Title: Pseudomonas aeruginosa antB (Anthranilate dioxygenase small subunit)

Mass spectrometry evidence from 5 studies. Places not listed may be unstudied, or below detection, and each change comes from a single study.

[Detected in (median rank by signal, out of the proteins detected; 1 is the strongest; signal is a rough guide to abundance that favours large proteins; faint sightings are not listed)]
• pellicle biofilm — no. 590 of 1800 (1 study)
• cultured cells — no. 1500 of 3700 (2 studies, 1400 to 1600)
• cultured cells (Pseudomonas aeruginosa with Pseudomonas phage phiKZ) — no. 1500 of 3300 (1 study)

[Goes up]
• Pseudomonas aeruginosa PAO1 cells; 10 µM D3 vs DMSO: 12× (n=4)

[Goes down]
• Pseudomonas aeruginosa UCBPP-PA14 cells in MOPS minimal medium; nutrient-replete growth vs 48 h nitrogen starvation: quantified only in Nitrogen starved (n=4)